Neurospora crassa NCU08973 (SNARE protein Ykt6)

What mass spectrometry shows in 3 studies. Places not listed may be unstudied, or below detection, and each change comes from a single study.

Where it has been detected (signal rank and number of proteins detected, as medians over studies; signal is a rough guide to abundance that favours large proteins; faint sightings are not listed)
- conidia; rank 830 of 3600 (1 study)
- cultured cells; rank 880 of 3200 (2 studies, 800 to 960)
- mycelium; rank 1100 of 3600 (1 study)